**SELENOH, Selenoprotein H in Bos taurus**

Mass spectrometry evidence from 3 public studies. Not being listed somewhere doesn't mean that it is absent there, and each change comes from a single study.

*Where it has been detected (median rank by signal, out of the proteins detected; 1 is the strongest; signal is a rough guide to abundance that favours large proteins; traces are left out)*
  rumen epithelium	no. 1700 of 3000 (1 study)
  arcuate nucleus	no. 2500 of 4300 (1 study)
  kidney	no. 3400 of 5200 (1 study)